CDC123 Translation initiation factor eIF2 assembly protein in Homo sapiens (entries 1 to 280 of 561)

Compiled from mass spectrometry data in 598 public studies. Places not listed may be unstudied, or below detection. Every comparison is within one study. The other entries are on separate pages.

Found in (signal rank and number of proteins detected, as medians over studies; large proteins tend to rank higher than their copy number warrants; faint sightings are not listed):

• ES-2 cells; no. 500 of 4800 (1 study)
• OVSAHO cells; no. 610 of 5000 (1 study)
• A2780 cells; no. 810 of 7300 (3 studies, 700 to 930)
• blastocyst; no. 800 of 5800 (1 study)
• Flp-In 293 cells; no. 980 of 7700 (1 study)
• lymphoma cell lines; no. 1300 of 9100 (1 study)
• QBI-293 cells; no. 1100 of 7000 (1 study)
• Flp-In T-REx 293 cells; no. 1300 of 8300 (1 study)
• MFM223 and MDA-MB-231 cells; no. 1400 of 6900 (1 study)
• H1299 cells; no. 1500 of 7500 (2 studies, 1100 to 1800)
• HEK293 Flp-In cells; no. 1700 of 8400 (1 study)
• MelJuSo cells; no. 1500 of 6700 (1 study)
• iPSC-derived cardiomyocyte differentiation culture; no. 1200 of 4400 (1 study)
• HAP1 cells; no. 1600 of 7100 (11 studies, middle half 1300 to 2600)
• CaOV3 cells; no. 1400 of 5000 (1 study)
• hESC-derived organoids; no. 1700 of 7200 (1 study)
• induced pluripotent stem cells; no. 1700 of 7500 (16 studies, middle half 1400 to 2300)
• CD8+ T cells; no. 1100 of 2900 (1 study)
• 1321N1 cells; no. 2100 of 11000 (1 study)
• SK-MEL-147 cells; no. 1800 of 8000 (1 study)
• colon cancer cells; no. 1600 of 6100 (1 study)
• T-REx-293 cells; no. 1700 of 7100 (2 studies)
• hematopoietic stem cells; no. 1200 of 3500 (1 study)
• A375R cells; no. 1600 of 5600 (1 study)
• JHOC-5 cells; no. 1700 of 6900 (2 studies, 1400 to 2100)
• A431 cells; no. 1700 of 6200 (4 studies, 940 to 2800)
• RKO cells; no. 1600 of 5200 (9 studies, middle half 1400 to 2200)
• H460 cells; no. 1700 of 6500 (1 study)
• KM12 cells; no. 1800 of 6700 (1 study)
• OV81.2 cells; no. 1900 of 7200 (1 study)
• GSC456 glioblastoma stem cells; no. 1800 of 7000 (1 study)
• GP2d cells; no. 1700 of 6200 (1 study)
• SW620 cells; no. 1800 of 6800 (3 studies, 1700 to 2100)
• trophectoderm-like cells; no. 2100 of 8600 (1 study)
• cholangiocytes; no. 2000 of 7500 (1 study)
• HEK293 cells; no. 1800 of 6400 (41 studies, middle half 1600 to 2600)
• neural stem cells; no. 2100 of 8400 (2 studies, 1600 to 2600)
• DU145 cells; no. 1800 of 6200 (2 studies, 1200 to 2500)
• iPSC-derived neurons; no. 2100 of 8100 (3 studies, 920 to 4300)
• iPSC-derived macrophages; no. 2000 of 7200 (2 studies, 1400 to 2500)
• iPS cells; no. 2000 of 7100 (2 studies, 1900 to 2100)
• iPSC-derived cardiomyocytes; no. 1900 of 6200 (3 studies, 1200 to 4700)
• SNU-C5 cells (Homo sapiens with Escherichia coli); no. 2300 of 9100 (1 study)
• naive pluripotent stem cells; no. 1600 of 4300 (1 study)
• embryonic stem cells; no. 2000 of 7200 (5 studies, 1700 to 2900)
• cancer cell lines; no. 2000 of 6900 (2 studies, 1700 to 2400)
• C-33 A cells; no. 900 of 1400 (1 study)
• MO3.13 cells; no. 1300 of 2600 (2 studies, 1100 to 1400)
• SNU-C5 cells; no. 2200 of 8000 (1 study)
• IGROV1 cells; no. 1800 of 5200 (1 study)
• IMR-90 cells; no. 2200 of 7500 (1 study)
• 293T cells (Homo sapiens with Severe acute respiratory syndrome coronavirus 2); no. 2200 of 7600 (1 study)
• EA.hy926 cells; no. 2300 of 7900 (2 studies, 1600 to 2900)
• LS1034 cells; no. 2300 of 7900 (1 study)
• HEK293T cells; no. 1900 of 5700 (37 studies, middle half 1400 to 2500)
• HL-60 cells; no. 1900 of 5500 (4 studies, 960 to 2800)
• K562 cells; no. 2000 of 6200 (19 studies, middle half 1500 to 2800)
• SW1463 cells; no. 2400 of 8600 (1 study)
• HMC3 cells; no. 2400 of 8200 (1 study)
• Jurkat cells; no. 2100 of 6500 (14 studies, middle half 1400 to 2300)
• MDA-MB-231-LM2 cells; no. 2000 of 5600 (1 study)
• 293T cells; no. 2300 of 7600 (1 study)
• SK-MEL-2 cells; no. 2100 of 6600 (1 study)
• brain endothelial cells; no. 2400 of 8500 (1 study)
• C1R cells; no. 1300 of 2200 (1 study)
• HCT-15 cells; no. 2000 of 5900 (2 studies, 1800 to 2300)
• NIH:OVCAR-3 cells; no. 1900 of 4900 (1 study)
• NT2-D1 cells; no. 1900 of 4800 (1 study)
• NCI-H660 cells; no. 2600 of 9500 (1 study)
• KM12C cells; no. 2200 of 6800 (1 study)
• AGS cells; no. 2000 of 5300 (3 studies, 1800 to 2400)
• keratinocytes; no. 1900 of 4600 (2 studies, 1800 to 2000)
• THP-1 macrophages (Homo sapiens with Vaccinia virus); no. 2400 of 7200 (1 study)
• HCT116 cells; no. 2200 of 6000 (23 studies, middle half 1700 to 2600)
• cultured cancer cells; no. 2600 of 8300 (1 study)
• neural progenitor cells; no. 2500 of 7500 (2 studies, 2300 to 2600)
• THP-1 cells; no. 2100 of 5500 (12 studies, middle half 1700 to 2500)
• SiHa cells (Homo sapiens with Human papillomavirus type 16); no. 1800 of 3900 (1 study)
• A375 cells; no. 2300 of 6100 (11 studies, middle half 1800 to 2800)
• SEM cells; no. 2600 of 8100 (1 study)
• MCF10A cells; no. 2500 of 7300 (4 studies, 2000 to 4500)
• HPNE cells; no. 2100 of 4900 (1 study)
• aortic endothelial cells; no. 2700 of 8600 (1 study)
• A549 cells; no. 2400 of 6700 (22 studies, middle half 1900 to 2900)
• BLM cells; no. 2600 of 7700 (1 study)
• LM3 cells; no. 2200 of 5300 (1 study)
• T cells; no. 1800 of 3700 (2 studies, 1800 to 1900)
• cultured breast cell line; no. 2500 of 6900 (1 study)
• A549 cells (Homo sapiens with Simian adenovirus Y25 with Severe acute respiratory syndrome coronavirus 2); no. 2400 of 6400 (1 study)
• SIG-M5 cells; no. 2300 of 5800 (1 study)
• SK-OV-3 cells; no. 2100 of 4900 (2 studies, 1500 to 2700)
• pancreatic cancer cells; no. 2600 of 7000 (2 studies, 1300 to 3800)
• KG-1 cells; no. 2400 of 6000 (1 study)
• kidney endothelial cells; no. 2800 of 8500 (1 study)
• MNT-1 cells; no. 2300 of 5800 (2 studies, 1500 to 3100)
• RS4;11 cells; no. 2300 of 5800 (1 study)
• SK-MEL-239 cells; no. 2100 of 4700 (1 study)
• H441 cells; no. 2700 of 7700 (2 studies, 2300 to 3100)
• Caco-2 cells (Homo sapiens with Severe acute respiratory syndrome coronavirus 2); no. 2400 of 5900 (2 studies, 1900 to 2900)
• AC16 cells; no. 2500 of 6500 (2 studies, 2400 to 2500)
• Patu-T cells; no. 1600 of 2800 (1 study)
• OECM-1 cells; no. 2500 of 6700 (1 study)
• NCI-H2030 cells; no. 2300 of 5600 (2 studies, 1800 to 2900)
• lung endothelial cells; no. 2900 of 8500 (1 study)
• MIA PaCa-2 cells; no. 2400 of 6100 (8 studies, middle half 2200 to 2700)
• SK-MEL-28 cells; no. 3200 of 11000 (1 study)
• T47D cells; no. 2300 of 5600 (5 studies, 2200 to 3100)
• SKOV3-IP1 cells; no. 2500 of 6300 (1 study)
• U2OS cells; no. 2500 of 6700 (12 studies, middle half 2300 to 3200)
• SNU-423 cells; no. 2500 of 6600 (1 study)
• hTERT RPE-1 cells; no. 2700 of 7100 (3 studies, 1400 to 3100)
• SW480 cells; no. 2600 of 6900 (7 studies, 1600 to 3400)
• A431/CCKBR cells; no. 1900 of 3500 (1 study)
• SW1990 cells; no. 2600 of 7000 (1 study)
• H9 embryonic stem cells; no. 2100 of 4600 (1 study)
• SUM159PT cells; no. 2400 of 5600 (5 studies, 1000 to 3000)
• GAMG cells; no. 2700 of 7000 (2 studies, 2600 to 2700)
• Caki-1 cells; no. 1900 of 3400 (1 study)
• T-ALL cells; no. 2800 of 7500 (1 study)
• Caco-2 cells; no. 2500 of 5700 (4 studies, 1500 to 2900)
• SF188 cells; no. 1700 of 2800 (1 study)
• prostate cancer cells; no. 3200 of 9600 (1 study)
• Mast97 cells; no. 3100 of 8700 (1 study)
• EGI-1 cells; no. 2500 of 5800 (1 study)
• HT-1080 cells; no. 2400 of 5000 (5 studies, 1100 to 2900)
• MCF-7 cells; no. 2800 of 7200 (13 studies, middle half 2500 to 3800)
• NCI-H292 cells; no. 2600 of 6000 (1 study)
• BJ-5ta cells; no. 2700 of 6400 (1 study)
• Caki-2 cells; no. 1900 of 3300 (1 study)
• SD-1 cells; no. 2500 of 5700 (1 study)
• OCI-AML5 cells; no. 2600 of 5900 (1 study)
• THP-1 macrophages; no. 2500 of 5500 (7 studies, 1800 to 3500)
• cardiac endothelial cells; no. 3100 of 8400 (1 study)
• MDA-MB-231 cells; no. 2700 of 6200 (15 studies, middle half 2200 to 3500)
• U-87 MG cells; no. 3000 of 7900 (2 studies, 2500 to 3500)
• KM12SM cells; no. 2800 of 6700 (1 study)
• HCCLM3 cells; no. 2600 of 5800 (1 study)
• UT-7 cells; no. 2600 of 5900 (1 study)
• T24 cells; no. 3000 of 7700 (2 studies, 2700 to 3300)
• limbal epithelial stem cells; no. 2200 of 4100 (1 study)
• dermal fibroblasts; no. 2600 of 5800 (3 studies, 2300 to 2800)
• iPSC-derived cardiac cells; no. 2900 of 6800 (1 study)
• MV4-11 cells; no. 2800 of 6700 (5 studies, 1700 to 3400)
• MEG-01 cells; no. 3000 of 7300 (2 studies, 2000 to 4000)
• MDA-MB-468 cells; no. 3100 of 8200 (2 studies, 2700 to 3600)
• Calu-3 cells; no. 3000 of 7400 (2 studies, 2200 to 3800)
• MM.1S cells; no. 2800 of 6400 (6 studies, 2000 to 3200)
• OCI cells; no. 1800 of 2600 (1 study)
• renal proximal tubular epithelial cells (Homo sapiens with BK polyomavirus); no. 3000 of 7500 (1 study)
• blood outgrowth endothelial cells; no. 3200 of 8300 (1 study)
• SKM-1 cells; no. 2700 of 6000 (1 study)
• SCC13 cells; no. 2300 of 4400 (1 study)
• H1792 cells; no. 1900 of 2900 (1 study)
• NCI-H1975 cells; no. 3200 of 7900 (1 study)
• LPS141 cells; no. 2900 of 6600 (1 study)
• A549 cells (Homo sapiens with Influenza A virus); no. 3000 of 7100 (4 studies, 2600 to 5500)
• CD4+ T cells; no. 3200 of 7700 (2 studies, 2100 to 4300)
• RPMI-8226 cells; no. 2800 of 6200 (2 studies, 2800 to 2900)
• KM12L4a cells; no. 2700 of 5600 (1 study)
• trophoblast stem cells; no. 2600 of 5200 (2 studies, 2400 to 2900)
• HT-29 cells; no. 3300 of 8300 (4 studies, 2300 to 4300)
• aortic smooth muscle cells; no. 2600 of 5300 (1 study)
• imBMEP-A cells; no. 2200 of 3500 (1 study)
• A673 cells; no. 2800 of 5900 (2 studies, 2500 to 3100)
• renal proximal tubular epithelial cells; no. 3200 of 7500 (1 study)
• A549 cells (Homo sapiens with Severe acute respiratory syndrome coronavirus 2); no. 2700 of 5500 (2 studies, 2000 to 3500)
• ACHN cells; no. 2100 of 3400 (1 study)
• KG-1a cells; no. 2900 of 6000 (1 study)
• pluripotent stem cells; no. 2800 of 5600 (1 study)
• MRC-5 cells; no. 2600 of 4700 (2 studies, 1400 to 3700)
• Kasumi-1 cells; no. 2500 of 4500 (3 studies, 2000 to 2600)
• KBM-7 cells; no. 3200 of 7500 (1 study)
• CD8+ CAR-T cells; no. 3000 of 6400 (1 study)
• iPSC-derived midbrain progenitor cells; no. 3100 of 6700 (1 study)
• liver endothelial cells; no. 3400 of 8400 (1 study)
• OCI-Ly1 cells; no. 3300 of 7900 (1 study)
• ChiPS4 cells; no. 2400 of 3900 (1 study)
• HFFF-TERT fibroblasts (Homo sapiens with Vaccinia virus); no. 3200 of 6900 (2 studies, 2000 to 4300)
• OCI-AML2 cells; no. 2800 of 5200 (2 studies, 2500 to 3000)
• HepG2 cells; no. 3200 of 7200 (15 studies, middle half 3000 to 4100)
• PC-3 cells; no. 3300 of 7500 (5 studies, 1300 to 3900)
• melanoma; no. 3300 of 7400 (2 studies, 3100 to 3500)
• kidney tubular epithelial cells; no. 3700 of 9200 (1 study)
• NCI-H1568 cells; no. 3200 of 7200 (1 study)
• iPSC-derived microglia; no. 3100 of 6700 (2 studies, 2800 to 3500)
• 1BR3-hTERT cells; no. 3300 of 7400 (1 study)
• Huh7 cells (Homo sapiens with Severe acute respiratory syndrome coronavirus 2); no. 3400 of 7600 (1 study)
• SNU-387 cells; no. 3100 of 6300 (2 studies, 2900 to 3300)
• Ramos cells; no. 2900 of 5500 (4 studies, 1600 to 4100)
• HaCaT cells; no. 3500 of 8400 (3 studies, 2400 to 4500)
• UM-UC-3 cells; no. 2800 of 5200 (1 study)
• OCI-AML3 cells; no. 2600 of 4300 (3 studies, 1900 to 2900)
• LNCaP cells; no. 3100 of 6300 (5 studies, 1500 to 3600)
• EOL-1 cells; no. 3000 of 5900 (1 study)
• JeKo-1 cells; no. 2900 of 5500 (1 study)
• HFFF-TERT fibroblasts; no. 3200 of 6900 (2 studies, 2000 to 4500)
• MOLM-13 cells; no. 3000 of 5800 (3 studies, 710 to 3500)
• SK-N-BE(2) cells; no. 3200 of 6800 (2 studies, 2500 to 3900)
• HUVEC-CS cells; no. 3000 of 5900 (1 study)
• urothelial cells (Homo sapiens with BK polyomavirus); no. 3400 of 7500 (1 study)
• A549 cells (Homo sapiens with Influenza B virus); no. 2900 of 5300 (1 study)
• H4 neuroglioma cells; no. 2300 of 3500 (1 study)
• 22Rv1 cells; no. 3000 of 6000 (3 studies, 1800 to 3900)
• DLD-1 cells; no. 3700 of 8900 (3 studies, 3300 to 4500)
• BE(2)-C cells; no. 3400 of 7400 (1 study)
• KURAMOCHI cells; no. 2800 of 5100 (1 study)
• ME-1 cells; no. 3000 of 5800 (1 study)
• BT-474 cells; no. 3000 of 5800 (4 studies, 2500 to 4300)
• MAST109 cells; no. 3700 of 8700 (1 study)
• Panc-1 cells; no. 3200 of 6600 (5 studies, 1300 to 3700)
• OPM-2 cells; no. 3600 of 8100 (1 study)
• cervical squamous cell carcinoma cells; no. 3200 of 6300 (1 study)
• NB4 cells; no. 3100 of 6000 (1 study)
• cancer-associated fibroblasts; no. 3300 of 6700 (2 studies, 2500 to 4000)
• urothelial cells; no. 3500 of 7500 (1 study)
• ECRF24 cells; no. 2300 of 3300 (1 study)
• embryoid bodies; no. 3400 of 7200 (1 study)
• MM6 cells; no. 3100 of 5900 (1 study)
• Huh7 xenograft tumor (Homo sapiens with Mus musculus); no. 2700 of 4400 (1 study)
• fibroblasts (Homo sapiens with Human betaherpesvirus 5); no. 3300 of 6900 (1 study)
• iPSC-derived astrocytes (Homo sapiens with JC polyomavirus); no. 3500 of 7600 (1 study)
• AML cells; no. 3000 of 5700 (1 study)
• SK-BR-3 cells; no. 3000 of 5600 (1 study)
• HUVEC; no. 3500 of 7500 (4 studies, 3300 to 4000)
• HEK293A cells; no. 2700 of 4400 (1 study)
• leukemic stem/progenitor cells; no. 3600 of 7800 (1 study)
• U937 cells; no. 3100 of 5800 (5 studies, 2700 to 3600)
• MUTZ-3 cells; no. 2600 of 4200 (1 study)
• AsPC-1 cells; no. 3300 of 6700 (1 study)
• low-grade serous ovarian carcinoma cell lines; no. 3000 of 5500 (1 study)
• HEL92.1.7 cells; no. 3100 of 5800 (1 study)
• SH-SY5Y cells; no. 3800 of 8400 (9 studies, middle half 3000 to 4000)
• PLB-985 cells; no. 3200 of 5900 (1 study)
• N/TERT keratinocytes; no. 2800 of 4700 (1 study)
• A549-ACE2 cells; no. 3100 of 5700 (3 studies, 1300 to 3700)
• endothelial colony forming cells; no. 3800 of 8300 (1 study)
• stem cell-derived cerebral organoids; no. 3100 of 5600 (1 study)
• urothelial tumor cells; no. 2500 of 3700 (1 study)
• brain microvascular endothelial cells; no. 3000 of 5100 (4 studies, 2700 to 3300)
• iPSC-derived myoblasts; no. 3200 of 5700 (1 study)
• BT-549 cells; no. 3500 of 7000 (3 studies, 2100 to 3900)
• A549-ACE2 cells (Homo sapiens with Severe acute respiratory syndrome coronavirus 2); no. 3200 of 5700 (3 studies, 1300 to 4100)
• MOLT-4 cells; no. 3100 of 5600 (2 studies, 2200 to 4100)
• A1847 cells; no. 2800 of 4400 (1 study)
• tumor pericytes; no. 3200 of 5600 (1 study)
• iPSC-derived endothelial cells; no. 3500 of 6700 (1 study)
• RD cells; no. 3700 of 7700 (2 studies, 3400 to 4000)
• OVCAR-3 cells; no. 4000 of 8700 (2 studies, 2900 to 5100)
• Burkitt lymphoma tumor; no. 3000 of 4900 (1 study)
• TIG-3 cells; no. 3500 of 6700 (1 study)
• ovarian clear cell carcinoma cells; no. 3300 of 6100 (1 study)
• skin fibroblasts; no. 3100 of 5100 (2 studies, 2700 to 3400)
• NALM-6 cells; no. 3900 of 8100 (1 study)
• SCaBER cells; no. 3200 of 5400 (1 study)
• glioma stem cells; no. 4000 of 8500 (2 studies, 3700 to 4300)
• induced neurons; no. 3800 of 7800 (2 studies, 3700 to 3900)
• Huh7 cells; no. 3700 of 7500 (8 studies, middle half 3100 to 4200)
• umbilical vein endothelial cells; no. 3400 of 6200 (2 studies, 3400 to 3500)
• Mono-Mac-6 cells; no. 3400 of 6000 (1 study)
• MDA-MB-415 cells; no. 2800 of 4000 (1 study)
• Calu-3 cells (Homo sapiens with Severe acute respiratory syndrome coronavirus 2); no. 3800 of 7400 (3 studies, 2200 to 4100)
• PL-21 cells; no. 3300 of 5700 (1 study)
• coronary artery endothelial cells; no. 3000 of 4800 (2 studies, 3000 to 3100)
• mammary xenograft tumor (Homo sapiens with Mus musculus); no. 4000 of 8100 (1 study)
• Huh7 cells (Homo sapiens with SARS coronavirus); no. 3500 of 6500 (1 study)
• Hep3B2.1-7 cells; no. 3600 of 6600 (1 study)
• colorectal tumor; no. 4000 of 8000 (2 studies, 3700 to 4200)
• microglia; no. 3800 of 7200 (1 study)
• lentoid bodies; no. 4200 of 8700 (1 study)
• HEL cells; no. 3300 of 5500 (1 study)
• A549-ACE2 cells (Homo sapiens with Severe acute respiratory syndrome-related coronavirus); no. 3400 of 5700 (1 study)
• NCI-H23 cells; no. 3300 of 5400 (2 studies, 1600 to 5000)
• A-498 cells; no. 3300 of 5300 (2 studies, 2000 to 4500)
• SET-2 cells; no. 3400 of 5900 (1 study)
• OV231 cells; no. 3800 of 7200 (1 study)
• THP-1 cells (Homo sapiens with Semliki Forest virus); no. 3200 of 4900 (1 study)
• placenta barrier model; no. 3800 of 7000 (1 study)
• iPSC-derived dopaminergic neurons; no. 4300 of 8800 (1 study)
• HaCaT cells (Homo sapiens with Human alphaherpesvirus 1); no. 3500 of 5800 (1 study)
• giant cell tumor of bone cells; no. 3800 of 7000 (1 study)